# Rattus norvegicus Isg15 Ubiquitin-like protein ISG15

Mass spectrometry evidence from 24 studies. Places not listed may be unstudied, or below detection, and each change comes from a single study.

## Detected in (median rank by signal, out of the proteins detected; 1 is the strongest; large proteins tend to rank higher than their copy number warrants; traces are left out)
* lung: rank 710 of 7600 (2 studies, 630 to 790)
* glomerulus: rank 1000 of 6200 (1 study)
* atrial cardiomyocytes: rank 920 of 4400 (1 study)
* primary hepatocytes: rank 740 of 2200 (1 study)
* prostate: rank 1200 of 3900 (1 study)
* R28 cells: rank 1500 of 4200 (1 study)
* NR8383 cells: rank 2000 of 6000 (1 study)
* kidney tubules: rank 2100 of 5900 (1 study)
* heart: rank 2000 of 5500 (4 studies, 1500 to 4600)
* cardiomyocytes: rank 2400 of 5500 (1 study)
* kidney: rank 2800 of 6500 (2 studies, 1600 to 4100)
* cultured neuronal cells: rank 2800 of 6300 (1 study)
* thymus: rank 2200 of 3800 (1 study)
* liver: rank 2500 of 4600 (3 studies, 1900 to 3500)
* INS-1E cells: rank 4400 of 10000 (1 study)
* hippocampus: rank 5300 of 8500 (2 studies, 4500 to 6100)

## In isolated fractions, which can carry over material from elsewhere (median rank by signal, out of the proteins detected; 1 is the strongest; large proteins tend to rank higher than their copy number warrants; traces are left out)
* INS-1E cells, cytoplasm: rank 1700 of 6800 (1 study)

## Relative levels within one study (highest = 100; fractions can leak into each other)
* lung 100, kidney 36, testis 4
* fractions of INS-1E cells: cytoplasm 100, nucleus 23, whole 21, membranes 18

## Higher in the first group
* NHE6 knockout vs wild type — hippocampus of 8.5-month-old male rats — 2.3x (n=7)
* pregnancy (day 18 of gestation) vs non-pregnant — liver of adult female Wistar rats — 1.9x (n=7)

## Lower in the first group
* angiotumoroid (tumor cells plus microvascular fragments) vs microvascular fragment spheroid — angiotumoroids of primary rat breast tumor cells co-cultured with adipose-derived microvascular fragments in low-attachment culture vs spheroids of rat adipose-derived microvascular fragments grown in low-attachment culture — 1.6x (n=4)
* spontaneously hypertensive vs normotensive Wistar Kyoto rats at 30 weeks — cerebral arteries of spontaneously hypertensive rats vs cerebral arteries of Wistar Kyoto rats — 1.9x (n=4)

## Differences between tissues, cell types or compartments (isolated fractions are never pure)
* cytoplasm vs total lysate — Rattus norvegicus INS-1E cells — 3.2x higher (n=3)
* lung vs kidney — Rattus norvegicus — 2.6x higher (n=4)
* testis vs kidney — Rattus norvegicus — 9.3x lower (n=4)